## Chlorocebus sabaeus CRNKL1 – Crooked neck pre-mRNA splicing factor 1 [A0A0D9RG97]

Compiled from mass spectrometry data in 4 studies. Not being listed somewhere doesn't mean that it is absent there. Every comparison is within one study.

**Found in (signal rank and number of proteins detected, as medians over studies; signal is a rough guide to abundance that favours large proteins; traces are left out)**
- COS-7 cells [rank 2000 of 7900 (1 study)]
- Vero E6 cells [rank 2500 of 5100 (2 studies, 1500 to 3500)]
- Vero E6 cells (Chlorocebus sabaeus with Severe acute respiratory syndrome coronavirus 2) [rank 2500 of 4400 (3 studies, 1600 to 3700)]